Title: Metabolites identified in human RKO colorectal cancer cells with and without SIRT3 knockdown

RKO colorectal cancer cells stably carrying either a control shRNA or an shRNA against SIRT3 were profiled by untargeted LC-MS/MS in positive and negative ionization modes. SIRT3 is the main mitochondrial protein deacetylase, and losing it can impair mitochondrial function and push cells into senescence. Some cells were first exposed to 10 mM nicotinamide, a sirtuin inhibitor and NAD+ precursor, for 6 h, and all were then deprived of pyruvate for 72 h. This list pools every condition and names compounds by matching fragment spectra to libraries.

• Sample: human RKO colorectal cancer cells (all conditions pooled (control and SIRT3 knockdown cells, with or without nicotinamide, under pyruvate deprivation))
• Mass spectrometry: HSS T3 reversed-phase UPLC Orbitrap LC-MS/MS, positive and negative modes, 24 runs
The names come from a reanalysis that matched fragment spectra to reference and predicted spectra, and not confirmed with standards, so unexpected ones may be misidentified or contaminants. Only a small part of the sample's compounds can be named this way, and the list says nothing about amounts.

molecule,runs_seen_in
Asp-Phe,22/24
Pseudouridine,20/24
S-Adenosylhomocysteine,18/24
CAR 2:0,12/24
Methionine sulfoxide,12/24
Phosphocholine,12/24
Spermidine,12/24
Uracil,12/24
5'-Methylthioadenosine,11/24
TMP,11/24
Glycerophosphocholine,10/24
Inosine,10/24
Thymine,10/24
Cysteinylglycine,9/24
dUMP,9/24
FMN,9/24
N6-Succinyladenosine,9/24
N6-Threonylcarbamoyladenosine,9/24
N1-Acetylspermidine,8/24
Nicotinamide riboside,8/24
3'-Dephosphocoenzyme A,6/24
N-Acetylphenylalanine,6/24
dAMP,5/24
N-Acetylneuraminic acid,5/24
UDP,5/24
1-Methylnicotinamide,4/24
dGMP,4/24
gamma-Glutamylglutamic acid,4/24
Indolelactic acid,4/24
N-Acetylmethionine,3/24
Spermine,2/24
Valylphenylalanine,2/24
Xanthosine 5'-monophosphate,2/24

Many identifications are nucleotides and nucleosides (TMP, dUMP, dAMP, dGMP, UDP, inosine, XMP), modified nucleosides from RNA turnover such as pseudouridine and N6-threonylcarbamoyladenosine, and methionine-cycle and polyamine metabolites (S-adenosylhomocysteine, 5'-methylthioadenosine, spermidine, N1-acetylspermidine, spermine). The choline metabolites phosphocholine and glycerophosphocholine were also found, along with the NAD+-related compounds nicotinamide riboside and 1-methylnicotinamide. 1-Methylnicotinamide is the methylated product of nicotinamide, so its levels may be raised in the samples that received nicotinamide.